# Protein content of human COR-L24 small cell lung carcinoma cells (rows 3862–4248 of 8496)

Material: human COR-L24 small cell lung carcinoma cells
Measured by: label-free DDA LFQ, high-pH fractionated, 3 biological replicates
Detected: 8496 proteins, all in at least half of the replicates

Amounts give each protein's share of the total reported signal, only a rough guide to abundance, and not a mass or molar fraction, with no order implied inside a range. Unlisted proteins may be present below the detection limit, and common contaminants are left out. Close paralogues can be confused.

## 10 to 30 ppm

| gene name | protein id |
| --- | --- |
| AAMDC | Q9H7C9 |
| AAMP | Q13685 |
| ABCC9 | O60706 |
| ABHD17A | Q96GS6 |
| ACADS | P16219 |
| ACBD7 | Q8N6N7 |
| ACOT9 | Q9Y305 |
| ACTR5 | Q9H9F9 |
| ADCK2 | Q7Z695 |
| ADCY3 | O60266 |
| AFAP1 | Q8N556 |
| AGAP1 | Q9UPQ3 |
| AGPAT5 | Q9NUQ2 |
| AKT1 | P31749 |
| ALDOC | P09972 |
| ALG11 | Q2TAA5 |
| ANKRD54 | Q6NXT1 |
| ANKZF1 | Q9H8Y5 |
| ANLN | Q9NQW6 |
| ANXA4 | P09525 |
| AP1M2 | Q9Y6Q5 |
| AP1S1 | P61966 |
| APOO | Q9BUR5 |
| ARFIP2 | P53365 |
| ARHGEF16 | Q5VV41 |
| ARID4B | Q4LE39 |
| ARMC9 | Q7Z3E5 |
| ASL | P04424 |
| ASMTL | O95671 |
| ATAD2B | Q9ULI0 |
| ATF7IP | Q6VMQ6 |
| ATP2A3 | Q93084 |
| ATP5F1EP2/ATP5F1E | Q5VTU8 |
| ATP5PF | P18859 |
| AUP1 | Q9Y679 |
| AVL9 | Q8NBF6 |
| BAG1 | Q99933 |
| BAG4 | O95429 |
| BCAS3 | Q9H6U6 |
| BCKDK | O14874 |
| BCL2 | P10415 |
| BET1 | O15155 |
| BET1L | Q9NYM9 |
| BIRC5 | O15392 |
| BLTP3B | A0JNW5 |
| BMPR1A | P36894 |
| BRCA1 | P38398 |
| BRCC3 | P46736 |
| BRD7 | Q9NPI1 |
| BRMS1L | Q5PSV4 |
| C2CD2L | O14523 |
| C2CD3 | Q4AC94 |
| C2orf49 | Q9BVC5 |
| CALB2 | P22676 |
| CASTOR2 | A6NHX0 |
| CBFA2T2 | O43439 |
| CCNB2 | O95067 |
| CD151 | P48509 |
| CDK13 | Q14004 |
| CDKN1B | P46527 |
| CENPC | Q03188 |
| CEP350 | Q5VT06 |
| CFAP20 | Q9Y6A4 |
| CHAC2 | Q8WUX2 |
| CHAF1B | Q13112 |
| CHCHD6 | Q9BRQ6 |
| CHD1L | Q86WJ1 |
| CHDH | Q8NE62 |
| CHST14 | Q8NCH0 |
| CLEC16A | Q2KHT3 |
| CLMN | Q96JQ2 |
| CLTB | P09497 |
| CLTCL1 | P53675 |
| CNOT2 | Q9NZN8 |
| COBL | O75128 |
| COG8 | Q96MW5 |
| COQ8B | Q96D53 |
| CORO1A | P31146 |
| COX6B1 | P14854 |
| CPSF4 | O95639 |
| CRYBG1 | Q9Y4K1 |
| CRYZL1 | O95825 |
| CSNK1D | P48730 |
| CTDSP2 | O14595 |
| CTHRC1 | Q96CG8 |
| CTSB | P07858 |
| CWC22 | Q9HCG8 |
| CYB5R2 | Q6BCY4 |
| DCUN1D5 | Q9BTE7 |
| DDX49 | Q9Y6V7 |
| DHPS | P49366 |
| DHX37 | Q8IY37 |
| DIPK2A | Q8NDZ4 |
| DMAC2L | Q99766 |
| DNAJB2 | P25686 |
| DNTTIP1 | Q9H147 |
| DPH5 | Q9H2P9 |
| DUSP23 | Q9BVJ7 |
| DYRK1A | Q13627 |
| EARS2 | Q5JPH6 |
| EBF1 | Q9UH73 |
| EBP | Q15125 |
| ECI1 | P42126 |
| EDEM3 | Q9BZQ6 |
| EED | O75530 |
| ELP4 | Q96EB1 |
| EMC2 | Q15006 |
| EMC8 | O43402 |
| ERMP1 | Q7Z2K6 |
| ERO1B | Q86YB8 |
| EXOSC8 | Q96B26 |
| EYA4 | O95677 |
| FAM120B | Q96EK7 |
| FAM171A2 | A8MVW0 |
| FAM221A | A4D161 |
| FBXO7 | Q9Y3I1 |
| FCSK | Q8N0W3 |
| FGD4 | Q96M96 |
| FHIP2A | Q5W0V3 |
| FKBP9 | O95302 |
| FOXRED1 | Q96CU9 |
| FZD6 | O60353 |
| GALK2 | Q01415 |
| GALNT2 | Q10471 |
| GALNT3 | Q14435 |
| GCLC | P48506 |
| GDPD1 | Q8N9F7 |
| GEMIN2 | O14893 |
| GGA1 | Q9UJY5 |
| GIGYF1 | O75420 |
| GLDC | P23378 |
| GNA15 | P30679 |
| GNL3L | Q9NVN8 |
| GPATCH11 | Q8N954 |
| GPT2 | Q8TD30 |
| GRIA2 | P42262 |
| GSTZ1 | O43708 |
| GTF2H1 | P32780 |
| GXYLT1 | Q4G148 |
| HAUS6 | Q7Z4H7 |
| HDDC2 | Q7Z4H3 |
| HELZ | P42694 |
| HERC1 | Q15751 |
| HIF1AN | Q9NWT6 |
| HLCS | P50747 |
| HMGN1 | P05114 |
| HMGXB4 | Q9UGU5 |
| HOMER1 | Q86YM7 |
| HPF1 | Q9NWY4 |
| HSD11B2 | P80365 |
| ID1 | P41134 |
| IFNGR1 | P15260 |
| IFT22 | Q9H7X7 |
| IFT74 | Q96LB3 |
| IMP3 | Q9NV31 |
| INPP1 | P49441 |
| INPP4A | Q96PE3 |
| INPP5F | Q9Y2H2 |
| INTS11 | Q5TA45 |
| IPO13 | O94829 |
| ISCA2 | Q86U28 |
| JMJD6 | Q6NYC1 |
| KCNA3 | P22001 |
| KDELR1 | P24390 |
| KDM1B | Q8NB78 |
| KDM5B | Q9UGL1 |
| KDSR | Q06136 |
| KEAP1 | Q14145 |
| KGD4 | P82909 |
| KIAA1671 | Q9BY89 |
| KIAA2013 | Q8IYS2 |
| KIF14 | Q15058 |
| KIRREL1 | Q96J84 |
| LIMK2 | P53671 |
| LINGO2 | Q7L985 |
| LMTK2 | Q8IWU2 |
| LPGAT1 | Q92604 |
| LPL | P06858 |
| LRATD2 | Q96KN1 |
| LRRC8E | Q6NSJ5 |
| LRRN2 | O75325 |
| LYRM7 | Q5U5X0 |
| MANSC1 | Q9H8J5 |
| MAP1A | P78559 |
| MAP4K2 | Q12851 |
| MAPK13 | O15264 |
| MAPK9 | P45984 |
| MARCHF3 | Q86UD3 |
| MARK1 | Q9P0L2 |
| MCC | P23508 |
| MCRIP1 | C9JLW8 |
| MEAK7 | Q6P9B6 |
| MED15 | Q96RN5 |
| MED27 | Q6P2C8 |
| MED4 | Q9NPJ6 |
| MED9 | Q9NWA0 |
| MEN1 | O00255 |
| MFSD6 | Q6ZSS7 |
| MIDEAS | Q6PJG2 |
| MIF4GD | A9UHW6 |
| MINDY1 | Q8N5J2 |
| MIS12 | Q9H081 |
| MLLT11 | Q13015 |
| MOB2 | Q70IA6 |
| MOCS3 | O95396 |
| MORF4L2 | Q15014 |
| MOSPD2 | Q8NHP6 |
| MRPL14 | Q6P1L8 |
| MRPL16 | Q9NX20 |
| MRPL23 | Q16540 |
| MRPL40 | Q9NQ50 |
| MRPL47 | Q9HD33 |
| MRPL57 | Q9BQC6 |
| MT-ND5 | P03915 |
| MTMR12 | Q9C0I1 |
| MTMR3 | Q13615 |
| MVP | Q14764 |
| MYT1 | Q01538 |
| NAA16 | Q6N069 |
| NCAPH2 | Q6IBW4 |
| NCOA1 | Q15788 |
| NDRG4 | Q9ULP0 |
| NDUFAF7 | Q7L592 |
| NDUFS5 | O43920 |
| NEK7 | Q8TDX7 |
| NEMF | O60524 |
| NFATC1 | O95644 |
| NFIC | P08651 |
| NFS1 | Q9Y697 |
| NHSL3 | Q9P206 |
| NOL9 | Q5SY16 |
| NR2C2AP | Q86WQ0 |
| NSG1 | P42857 |
| NUDT19 | A8MXV4 |
| OCIAD2 | Q56VL3 |
| ODR4 | Q5SWX8 |
| OSCP1 | Q8WVF1 |
| PACS1 | Q6VY07 |
| PDZD7 | Q9H5P4 |
| PEX11B | O96011 |
| PEX6 | Q13608 |
| PHC1 | P78364 |
| PHF2 | O75151 |
| PIAS2 | O75928 |
| PIBF1 | Q8WXW3 |
| PIH1D1 | Q9NWS0 |
| PIP4K2B | P78356 |
| PIP4P1 | Q86T03 |
| PJA2 | O43164 |
| PLEKHA6 | Q9Y2H5 |
| PMF1 | Q6P1K2 |
| PNPLA8 | Q9NP80 |
| POLE2 | P56282 |
| POLR3A | O14802 |
| POLR3C | Q9BUI4 |
| PPIF | P30405 |
| PPP1R13L | Q8WUF5 |
| PPP1R2 | P41236 |
| PPP2R5B | Q15173 |
| PPP2R5C | Q13362 |
| PPWD1 | Q96BP3 |
| PRMT3 | O60678 |
| PRODH | O43272 |
| PRPF18 | Q99633 |
| PRPF38A | Q8NAV1 |
| PRPF38B | Q5VTL8 |
| PRRC2B | Q5JSZ5 |
| PSMG4 | Q5JS54 |
| PSTPIP1 | O43586 |
| PTPRK | Q15262 |
| QKI | Q96PU8 |
| RAB27A | P51159 |
| RABGGTB | P53611 |
| RALGAPA1 | Q6GYQ0 |
| RASA1 | P20936 |
| RBM15B | Q8NDT2 |
| RBM5 | P52756 |
| RBM6 | P78332 |
| RHBDD2 | Q6NTF9 |
| RPL37A | P61513 |
| RPP40 | O75818 |
| RPS29 | P62273 |
| RPTOR | Q8N122 |
| RRAGA | Q7L523 |
| RSRC1 | Q96IZ7 |
| RTKN | Q9BST9 |
| RXRB | P28702 |
| SAMD1 | Q6SPF0 |
| SAP30BP | Q9UHR5 |
| SASH1 | O94885 |
| SASS6 | Q6UVJ0 |
| SCAMP1 | O15126 |
| SCAPER | Q9BY12 |
| SCO1 | O75880 |
| SEC62 | Q99442 |
| SIGMAR1 | Q99720 |
| SIPA1 | Q96FS4 |
| SLC11A2 | P49281 |
| SLC20A1 | Q8WUM9 |
| SLC22A17 | Q8WUG5 |
| SLC41A3 | Q96GZ6 |
| SLC5A6 | Q9Y289 |
| SLC7A5 | Q01650 |
| SMG9 | Q9H0W8 |
| SNAPIN | O95295 |
| SP3 | Q02447 |
| SPEN | Q96T58 |
| SPIN1 | Q9Y657 |
| SPNS1 | Q9H2V7 |
| SRI | P30626 |
| STARD3 | Q14849 |
| STEAP3 | Q658P3 |
| STUB1 | Q9UNE7 |
| STX4 | Q12846 |
| SYN2 | Q92777 |
| SYNE1 | Q8NF91 |
| SYNRG | Q9UMZ2 |
| SYT2 | Q8N9I0 |
| TACC1 | O75410 |
| TAF7 | Q15545 |
| TAPT1 | Q6NXT6 |
| TATDN3 | Q17R31 |
| TBC1D2 | Q9BYX2 |
| TBC1D22A | Q8WUA7 |
| TBC1D23 | Q9NUY8 |
| TBC1D24 | Q9ULP9 |
| TBC1D2B | Q9UPU7 |
| TCAF1 | Q9Y4C2 |
| TCP11L1 | Q9NUJ3 |
| TEAD1 | P28347 |
| TFDP1 | Q14186 |
| THBS4 | P35443 |
| THNSL1 | Q8IYQ7 |
| THSD7B | Q9C0I4 |
| TIMMDC1 | Q9NPL8 |
| TLE5 | Q08117 |
| TLK2 | Q86UE8 |
| TMEM126A | Q9H061 |
| TMEM127 | O75204 |
| TMEM168 | Q9H0V1 |
| TMEM230 | Q96A57 |
| TMEM63C | Q9P1W3 |
| TMEM74 | Q96NL1 |
| TMEM87A | Q8NBN3 |
| TMUB2 | Q71RG4 |
| TNRC6B | Q9UPQ9 |
| TONSL | Q96HA7 |
| TOX4 | O94842 |
| TP53BP2 | Q13625 |
| TPBGL | P0DKB5 |
| TRAPPC11 | Q7Z392 |
| TRAPPC12 | Q8WVT3 |
| TRIM23 | P36406 |
| TRIM26 | Q12899 |
| TRIM56 | Q9BRZ2 |
| TRIP10 | Q15642 |
| TTC39B | Q5VTQ0 |
| TTI1 | O43156 |
| TTK | P33981 |
| UBAP1 | Q9NZ09 |
| UBL5 | Q9BZL1 |
| UGCG | Q16739 |
| UGT1A6 | P19224 |
| USP30 | Q70CQ3 |
| USP33 | Q8TEY7 |
| UTP25 | Q68CQ4 |
| UTP3 | Q9NQZ2 |
| VANGL1 | Q8TAA9 |
| VPS13B | Q7Z7G8 |
| VPS37A | Q8NEZ2 |
| WASHC2A | Q641Q2 |
| WASHC3 | Q9Y3C0 |
| WDR54 | Q9H977 |
| WDR55 | Q9H6Y2 |
| WDR91 | A4D1P6 |
| WRAP73 | Q9P2S5 |
| XPNPEP3 | Q9NQH7 |
| XXYLT1 | Q8NBI6 |
| YEATS2 | Q9ULM3 |
| YTHDF2 | Q9Y5A9 |
| ZC3H13 | Q5T200 |
| ZDBF2 | Q9HCK1 |
| ZMIZ2 | Q8NF64 |
| ZNF512B | Q96KM6 |
| ZNF598 | Q86UK7 |
| ZNRD2 | O60232 |
| ZNRF2 | Q8NHG8 |